# Mucin-desulfating sulfatase (BT_1628), Bacteroides thetaiotaomicron

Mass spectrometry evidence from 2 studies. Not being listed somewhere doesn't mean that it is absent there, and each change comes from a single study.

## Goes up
  mucin vs glucose as sole carbon source [Bacteroides thetaiotaomicron VPI-5482 cultures in minimal medium]: quantified only in Mucin (n=3)
  rokA deletion in ppGpp0 background vs ppGpp0 alone [whole cells of Bacteroides thetaiotaomicron VPI-5482]: 1.8x (n=6)

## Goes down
  BT1221 (G6PDH) deletion vs wild type [whole cells of Bacteroides thetaiotaomicron VPI-5482]: 2.1x (n=6)